Mus musculus Preferentially expressed antigen in melanoma-like protein 1 (Pramel1) [Q99MW3]

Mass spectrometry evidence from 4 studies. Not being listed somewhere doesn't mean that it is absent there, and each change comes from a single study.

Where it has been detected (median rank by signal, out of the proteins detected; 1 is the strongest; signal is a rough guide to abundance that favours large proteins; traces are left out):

- spermatogonia | rank 3100 of 7300 (1 study)
- spermatocytes | rank 4000 of 7000 (1 study)
- round spermatids | rank 4400 of 7000 (1 study)
- testis | rank 5800 of 9600 (2 studies, 5700 to 6000)

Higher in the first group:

- zygotene vs leptotene spermatocytes — sorted male germ cells from mouse testis — 1.9-fold (n=3)

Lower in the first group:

- LPS and IL-4 (24 h) vs naive — CD19+ B cells sorted from lymph nodes of adult C57BL/6 mice — quantified only in naive (n=3)